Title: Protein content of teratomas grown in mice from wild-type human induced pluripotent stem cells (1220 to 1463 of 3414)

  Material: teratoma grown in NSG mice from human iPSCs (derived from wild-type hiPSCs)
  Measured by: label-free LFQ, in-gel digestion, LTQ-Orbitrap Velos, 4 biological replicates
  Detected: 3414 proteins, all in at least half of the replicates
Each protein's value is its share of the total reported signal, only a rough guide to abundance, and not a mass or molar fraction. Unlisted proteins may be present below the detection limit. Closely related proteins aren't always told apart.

1220. HSPB6 (Heat shock protein beta-6); 110 ppm
1221. DUSP23 (Dual specificity protein phosphatase 23); 110 ppm
1222. SMC3 (Structural maintenance of chromosomes protein 3); 110 ppm
1223. CHLSN (Protein cholesin); 110 ppm
1224. HIBCH (3-hydroxyisobutyryl-CoA hydrolase, mitochondrial); 110 ppm
1225. PITPNA (Phosphatidylinositol transfer protein alpha isoform); 110 ppm
1226. ASAH1 (Acid ceramidase); 110 ppm
1227. BLVRB (Flavin reductase (NADPH)); 110 ppm
1228. CCDC50 (Coiled-coil domain-containing protein 50); 110 ppm
1229. BUD31 (Protein BUD31 homolog); 110 ppm
1230. STAT6 (Signal transducer and activator of transcription 6); 110 ppm
1231. PAPOLA/PAPOLB (Poly(A) polymerase alpha); 110 ppm
1232. PFDN4 (Prefoldin subunit 4); 110 ppm
1233. CAPG (Macrophage-capping protein); 110 ppm
1234. MAP1LC3B/MAP1LC3B2 (Microtubule-associated protein 1 light chain 3 beta); 110 ppm
1235. PFKM (ATP-dependent 6-phosphofructokinase, muscle type); 110 ppm
1236. NUDT16L1 (Tudor-interacting repair regulator protein); 110 ppm
1237. SERPINB9 (Serpin B9); 110 ppm
1238. PTP4A2 (Protein tyrosine phosphatase type IVA 2); 110 ppm
1239. GNAI1 (Guanine nucleotide-binding protein G(i) subunit alpha-1); 110 ppm
1240. GMPS (GMP synthase [glutamine-hydrolyzing]); 110 ppm
1241. RFC4 (Replication factor C subunit 4); 110 ppm
1242. CALU (Calumenin); 110 ppm
1243. POLR2J/POLR2J3/POLR2J2 (DNA-directed RNA polymerase II subunit RPB11-a); 110 ppm
1244. SRSF5 (Serine/arginine-rich splicing factor 5); 110 ppm
1245. NAPA (Alpha-soluble NSF attachment protein); 110 ppm
1246. SH3BGRL2 (SH3 domain-binding glutamic acid-rich-like protein 2); 110 ppm
1247. LSM7 (U6 snRNA-associated Sm-like protein LSm7); 110 ppm
1248. HDHD2 (Haloacid dehalogenase-like hydrolase domain-containing protein 2); 110 ppm
1249. QKI (KH domain-containing RNA-binding protein QKI); 110 ppm
1250. PPIH (Peptidyl-prolyl cis-trans isomerase H); 110 ppm
1251. ARL6IP5 (PRA1 family protein 3); 110 ppm
1252. RAMAC (RNA guanine-N7 methyltransferase activating subunit); 110 ppm
1253. GPS1 (COP9 signalosome complex subunit 1); 110 ppm
1254. ADAR (Double-stranded RNA-specific adenosine deaminase); 100 ppm
1255. TWF1 (Twinfilin-1); 100 ppm
1256. NID1 (Nidogen-1); 100 ppm
1257. AKR1B1 (Aldo-keto reductase family 1 member B1); 100 ppm
1258. ATXN7L3B (Ataxin-7-like protein 3B); 100 ppm
1259. CRMP1 (Dihydropyrimidinase-related protein 1); 100 ppm
1260. SURF4 (Surfeit locus protein 4); 100 ppm
1261. CDH2 (Cadherin-2); 100 ppm
1262. NOP56 (Nucleolar protein 56); 100 ppm
1263. SMARCA4 (SWI/SNF-related matrix-associated actin-dependent regulator of chromatin subfamily A member 4); 100 ppm
1264. TWF2 (Twinfilin-2); 100 ppm
1265. NNT (NAD(P) transhydrogenase, mitochondrial); 100 ppm
1266. AP2M1 (AP-2 complex subunit mu); 100 ppm
1267. AP2A1 (AP-2 complex subunit alpha-1); 100 ppm
1268. NPLOC4 (Nuclear protein localization protein 4 homolog); 100 ppm
1269. PDS5B (Sister chromatid cohesion protein PDS5 homolog B); 100 ppm
1270. POLR2E (DNA-directed RNA polymerases I, II, and III subunit RPABC1); 100 ppm
1271. HNRNPH2 (Heterogeneous nuclear ribonucleoprotein H2); 100 ppm
1272. TOMM22 (Mitochondrial import receptor subunit TOM22 homolog); 100 ppm
1273. SMARCC1 (SWI/SNF complex subunit SMARCC1); 100 ppm
1274. MSH6 (DNA mismatch repair protein Msh6); 100 ppm
1275. MARS1 (Methionine--tRNA ligase, cytoplasmic); 100 ppm
1276. CDKN2AIPNL (CDKN2AIP N-terminal-like protein); 100 ppm
1277. DCTN1 (Dynactin subunit 1); 100 ppm
1278. SNRPB2 (U2 small nuclear ribonucleoprotein B''); 100 ppm
1279. THOC2 (THO complex subunit 2); 100 ppm
1280. FLOT1 (Flotillin-1); 100 ppm
1281. RDX (Radixin); 100 ppm
1282. RAB21 (Ras-related protein Rab-21); 100 ppm
1283. SLC35A4 (SLC35A4 upstream open reading frame protein); 100 ppm
1284. CORO1A (Coronin-1A); 100 ppm
1285. SNCG (Gamma-synuclein); 100 ppm
1286. TRA2B (Transformer-2 protein homolog beta); 100 ppm
1287. TXNRD1 (Thioredoxin reductase 1, cytoplasmic); 100 ppm
1288. UBA2 (SUMO-activating enzyme subunit 2); 100 ppm
1289. SDCBP (Syntenin-1); 100 ppm
1290. CYFIP1 (Cytoplasmic FMR1-interacting protein 1); 100 ppm
1291. AP1S2 (AP-1 complex subunit sigma-2); 100 ppm
1292. CORO1C (Coronin-1C); 100 ppm
1293. SMARCC2 (SWI/SNF complex subunit SMARCC2); 99 ppm
1294. ARL1 (ADP-ribosylation factor-like protein 1); 99 ppm
1295. AIMP2 (Aminoacyl tRNA synthase complex-interacting multifunctional protein 2); 99 ppm
1296. ACADM (Medium-chain specific acyl-CoA dehydrogenase, mitochondrial); 99 ppm
1297. DCPS (m7GpppX diphosphatase); 99 ppm
1298. PDCD4 (Programmed cell death protein 4); 99 ppm
1299. MRPL12 (Large ribosomal subunit protein bL12m); 99 ppm
1300. ABCE1 (ATP-binding cassette sub-family E member 1); 99 ppm
1301. SMARCA5 (SWI/SNF-related matrix-associated actin-dependent regulator of chromatin subfamily A member 5); 99 ppm
1302. IDI1 (Isopentenyl-diphosphate Delta-isomerase 1); 98 ppm
1303. PDCD6IP (Programmed cell death 6-interacting protein); 98 ppm
1304. GGH (Gamma-glutamyl hydrolase); 98 ppm
1305. RBM25 (RNA-binding protein 25); 98 ppm
1306. IPO7 (Importin-7); 98 ppm
1307. ADD1 (Alpha-adducin); 98 ppm
1308. DDX42 (ATP-dependent RNA helicase DDX42); 98 ppm
1309. STX12 (Syntaxin-12); 98 ppm
1310. COPS5 (COP9 signalosome complex subunit 5); 97 ppm
1311. GFUS (GDP-L-fucose synthase); 97 ppm
1312. ALDH9A1 (4-trimethylaminobutyraldehyde dehydrogenase); 97 ppm
1313. TIMM44 (Mitochondrial import inner membrane translocase subunit TIM44); 97 ppm
1314. PBX1 (Pre-B-cell leukemia transcription factor 1); 97 ppm
1315. GSK3B (Glycogen synthase kinase-3 beta); 97 ppm
1316. INA (Alpha-internexin); 96 ppm
1317. ILVBL (2-hydroxyacyl-CoA lyase 2); 96 ppm
1318. NUP155 (Nuclear pore complex protein Nup155); 96 ppm
1319. NHERF1 (Na(+)/H(+) exchange regulatory cofactor NHE-RF1); 96 ppm
1320. PRKAR2A (cAMP-dependent protein kinase type II-alpha regulatory subunit); 96 ppm
1321. LSM1 (U6 snRNA-associated Sm-like protein LSm1); 96 ppm
1322. LAMTOR2 (Ragulator complex protein LAMTOR2); 95 ppm
1323. DYNC1LI1 (Cytoplasmic dynein 1 light intermediate chain 1); 95 ppm
1324. CYC1 (Cytochrome c1, heme protein, mitochondrial); 95 ppm
1325. ARL2 (ADP-ribosylation factor-like protein 2); 95 ppm
1326. SYNJ2BP (Synaptojanin-2-binding protein); 95 ppm
1327. NIPSNAP2 (Protein NipSnap homolog 2); 95 ppm
1328. RAB8A (Ras-related protein Rab-8A); 95 ppm
1329. CYB5R2 (NADH-cytochrome b5 reductase 2); 95 ppm
1330. EIF3I (Eukaryotic translation initiation factor 3 subunit I); 95 ppm
1331. TFRC (Transferrin receptor protein 1); 94 ppm
1332. TNFAIP8 (Tumor necrosis factor alpha-induced protein 8); 94 ppm
1333. CTSA (Lysosomal protective protein); 94 ppm
1334. CTNNA2 (Catenin alpha-2); 94 ppm
1335. DDAH1 (N(G),N(G)-dimethylarginine dimethylaminohydrolase 1); 94 ppm
1336. SART3 (Spliceosome associated factor 3, U4/U6 recycling protein); 93 ppm
1337. RAP2C (Ras-related protein Rap-2c); 93 ppm
1338. RRM1 (Ribonucleoside-diphosphate reductase large subunit); 93 ppm
1339. TMEM263 (Transmembrane protein 263); 93 ppm
1340. KARS1 (Lysine--tRNA ligase); 93 ppm
1341. RBM14 (RNA-binding protein 14); 93 ppm
1342. RAB22A (Ras-related protein Rab-22A); 93 ppm
1343. SEC61G (Protein transport protein Sec61 subunit gamma); 92 ppm
1344. PARVA (Alpha-parvin); 92 ppm
1345. FDFT1 (Squalene synthase); 92 ppm
1346. ADI1 (Acireductone dioxygenase); 92 ppm
1347. P3H1 (Prolyl 3-hydroxylase 1); 92 ppm
1348. SF3A3 (Splicing factor 3A subunit 3); 92 ppm
1349. PHF6 (PHD finger protein 6); 92 ppm
1350. CHD4 (Chromodomain-helicase-DNA-binding protein 4); 92 ppm
1351. PAK2 (Serine/threonine-protein kinase PAK 2); 92 ppm
1352. NTMT1 (N-terminal Xaa-Pro-Lys N-methyltransferase 1); 92 ppm
1353. RFC5 (Replication factor C subunit 5); 91 ppm
1354. NCOA5 (Nuclear receptor coactivator 5); 91 ppm
1355. KTN1 (Kinectin); 91 ppm
1356. ITGAV (Integrin alpha-V); 91 ppm
1357. MAT2A (S-adenosylmethionine synthase isoform type-2); 91 ppm
1358. GSTO1 (Glutathione S-transferase omega-1); 91 ppm
1359. HCFC1 (Host cell factor 1); 91 ppm
1360. POLR2I (DNA-directed RNA polymerase II subunit RPB9); 90 ppm
1361. PTRH2 (Peptidyl-tRNA hydrolase 2, mitochondrial); 90 ppm
1362. HEXB (Beta-hexosaminidase subunit beta); 90 ppm
1363. PTBP2 (Polypyrimidine tract-binding protein 2); 90 ppm
1364. KPNA4 (Importin subunit alpha-3); 90 ppm
1365. HSP90AB2P (Putative heat shock protein HSP 90-beta 2); 90 ppm
1366. KPNA3 (Importin subunit alpha-4); 90 ppm
1367. TIMM50 (Mitochondrial import inner membrane translocase subunit TIM50); 90 ppm
1368. TUBB2A (Tubulin beta-2A chain); 89 ppm
1369. IMMT (MICOS complex subunit MIC60); 89 ppm
1370. STAU1 (Double-stranded RNA-binding protein Staufen homolog 1); 89 ppm
1371. PURB (Transcriptional regulator protein Pur-beta); 89 ppm
1372. NSDHL (Sterol-4-alpha-carboxylate 3-dehydrogenase, decarboxylating); 89 ppm
1373. EHD1 (EH domain-containing protein 1); 89 ppm
1374. COPS7B (COP9 signalosome complex subunit 7b); 89 ppm
1375. MSI1 (RNA-binding protein Musashi homolog 1); 89 ppm
1376. GLIPR2 (Golgi-associated plant pathogenesis-related protein 1); 89 ppm
1377. NDUFS8 (NADH dehydrogenase [ubiquinone] iron-sulfur protein 8, mitochondrial); 89 ppm
1378. BRIX1 (Ribosome biogenesis protein BRX1 homolog); 89 ppm
1379. ATAD3A/ATAD3C (ATPase family AAA domain-containing protein 3A); 89 ppm
1380. PPP2R2A (Serine/threonine-protein phosphatase 2A 55 kDa regulatory subunit B alpha isoform); 88 ppm
1381. BLOC1S1 (Biogenesis of lysosome-related organelles complex 1 subunit 1); 88 ppm
1382. MIEN1 (Migration and invasion enhancer 1); 88 ppm
1383. STX7 (Syntaxin-7); 88 ppm
1384. THY1 (Thy-1 membrane glycoprotein); 88 ppm
1385. ECI1 (Enoyl-CoA delta isomerase 1, mitochondrial); 88 ppm
1386. LUC7L2 (Putative RNA-binding protein Luc7-like 2); 88 ppm
1387. EMC2 (ER membrane protein complex subunit 2); 88 ppm
1388. POLR2B (DNA-directed RNA polymerase II subunit RPB2); 88 ppm
1389. PDLIM5 (PDZ and LIM domain protein 5); 88 ppm
1390. RAD50 (DNA repair protein RAD50); 88 ppm
1391. TBCB (Tubulin-folding cofactor B); 88 ppm
1392. HDGFL3 (Hepatoma-derived growth factor-related protein 3); 88 ppm
1393. FUBP3 (Far upstream element-binding protein 3); 88 ppm
1394. TOP1 (DNA topoisomerase 1); 88 ppm
1395. BASP1 (Brain acid soluble protein 1); 87 ppm
1396. ABI1 (Abl interactor 1); 87 ppm
1397. UBTF (Nucleolar transcription factor 1); 87 ppm
1398. ACIN1 (Apoptotic chromatin condensation inducer in the nucleus); 87 ppm
1399. EIF3D (Eukaryotic translation initiation factor 3 subunit D); 87 ppm
1400. KLC1 (Kinesin light chain 1); 87 ppm
1401. GLRX3 (Glutaredoxin-3); 87 ppm
1402. ISG15 (Ubiquitin-like protein ISG15); 87 ppm
1403. EIF3C/EIF3CL (Eukaryotic translation initiation factor 3 subunit C); 87 ppm
1404. TLN2 (Talin-2); 87 ppm
1405. NIT2 (Omega-amidase NIT2); 86 ppm
1406. SPAG7 (Sperm-associated antigen 7); 86 ppm
1407. NDUFA2 (NADH dehydrogenase [ubiquinone] 1 alpha subcomplex subunit 2); 86 ppm
1408. PSMG3 (Proteasome assembly chaperone 3); 86 ppm
1409. NAA50 (N-alpha-acetyltransferase 50); 86 ppm
1410. EML4 (Echinoderm microtubule-associated protein-like 4); 86 ppm
1411. SNAP23 (Synaptosomal-associated protein 23); 86 ppm
1412. DCLK1 (Serine/threonine-protein kinase DCLK1); 86 ppm
1413. VAT1L (Synaptic vesicle membrane protein VAT-1 homolog-like); 86 ppm
1414. ATP5MK (ATP synthase F(0) complex subunit k, mitochondrial); 85 ppm
1415. BACC1 (BPTF-associated chromatin complex component 1); 85 ppm
1416. ALDH1A3 (Retinaldehyde dehydrogenase 3); 85 ppm
1417. NUDC (Nuclear migration protein nudC); 85 ppm
1418. TPPP3 (Tubulin polymerization-promoting protein family member 3); 85 ppm
1419. HPF1 (Histone PARylation factor 1); 85 ppm
1420. UBA3 (NEDD8-activating enzyme E1 catalytic subunit); 85 ppm
1421. AKAP12 (A-kinase anchor protein 12); 85 ppm
1422. NUP43 (Nucleoporin Nup43); 85 ppm
1423. SDHC (Succinate dehydrogenase cytochrome b560 subunit, mitochondrial); 84 ppm
1424. GNAQ (Guanine nucleotide-binding protein G(q) subunit alpha); 84 ppm
1425. SMARCB1 (SWI/SNF-related matrix-associated actin-dependent regulator of chromatin subfamily B member 1); 84 ppm
1426. KGD4 (Alpha-ketoglutarate dehydrogenase component 4); 84 ppm
1427. EIF3B (Eukaryotic translation initiation factor 3 subunit B); 84 ppm
1428. PNN (Pinin); 84 ppm
1429. NEK9 (Serine/threonine-protein kinase Nek9); 84 ppm
1430. LRPAP1 (Alpha-2-macroglobulin receptor-associated protein); 84 ppm
1431. PSMD5 (26S proteasome non-ATPase regulatory subunit 5); 84 ppm
1432. MAN2B1 (Lysosomal alpha-mannosidase); 84 ppm
1433. LONP1 (Lon protease homolog, mitochondrial); 84 ppm
1434. TGM2 (Protein-glutamine gamma-glutamyltransferase 2); 84 ppm
1435. COX6B1 (Cytochrome c oxidase subunit 6B1); 84 ppm
1436. MDK (Midkine); 83 ppm
1437. TMEM14C (Transmembrane protein 14C); 83 ppm
1438. FXR1 (RNA-binding protein FXR1); 83 ppm
1439. DNAJB1 (DnaJ homolog subfamily B member 1); 83 ppm
1440. LARS1 (Leucine--tRNA ligase, cytoplasmic); 83 ppm
1441. CA3 (Carbonic anhydrase 3); 83 ppm
1442. AIP (AH receptor-interacting protein); 83 ppm
1443. PABPC4 (Polyadenylate-binding protein 4); 83 ppm
1444. HSPBP1 (Hsp70-binding protein 1); 83 ppm
1445. COMT (Catechol O-methyltransferase); 83 ppm
1446. LUC7L (Putative RNA-binding protein Luc7-like 1); 82 ppm
1447. FNTA (Protein farnesyltransferase/geranylgeranyltransferase type-1 subunit alpha); 82 ppm
1448. CNTN2 (Contactin-2); 82 ppm
1449. EWSR1 (RNA-binding protein EWS); 82 ppm
1450. PRPF40A (Pre-mRNA-processing factor 40 homolog A); 82 ppm
1451. MAP4 (Microtubule-associated protein 4); 82 ppm
1452. BAX (Apoptosis regulator BAX); 82 ppm
1453. GALE (UDP-glucose 4-epimerase); 82 ppm
1454. LRRC57 (Leucine-rich repeat-containing protein 57); 82 ppm
1455. DCAF7 (DDB1- and CUL4-associated factor 7); 82 ppm
1456. FUNDC2 (FUN14 domain-containing protein 2); 81 ppm
1457. PPM1A (Protein phosphatase 1A); 81 ppm
1458. RTCA (RNA 3'-terminal phosphate cyclase); 81 ppm
1459. UBQLN4 (Ubiquilin-4); 81 ppm
1460. MOV10 (Helicase MOV-10); 81 ppm
1461. SNX12 (Sorting nexin-12); 81 ppm
1462. SRSF6 (Serine/arginine-rich splicing factor 6); 81 ppm
1463. MSI2 (RNA-binding protein Musashi homolog 2); 81 ppm